**Bos taurus Arylsulfatase A (ARSA) [Q08DD1]**

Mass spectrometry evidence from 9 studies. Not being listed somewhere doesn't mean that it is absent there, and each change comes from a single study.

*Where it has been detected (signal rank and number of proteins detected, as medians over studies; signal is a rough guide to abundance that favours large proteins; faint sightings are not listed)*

* vitreous humor [no. 260 of 1200 (1 study)]
* sperm [no. 320 of 1700 (3 studies, 91 to 420)]
* anterior pituitary [no. 760 of 3800 (1 study)]
* rumen wall [no. 330 of 560 (1 study)]
* liver [no. 460 of 720 (1 study)]
* testis [no. 1200 of 4400 (1 study)]
* soft palate epithelial cells (Bos taurus with Foot-and-mouth disease virus) [no. 1300 of 2400 (1 study)]
* arcuate nucleus [no. 2300 of 4300 (1 study)]

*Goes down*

* anterior pituitary gland of 21-week-old Angus heifer calves; high plane of nutrition vs moderate plane of nutrition: 1.5× (n=12)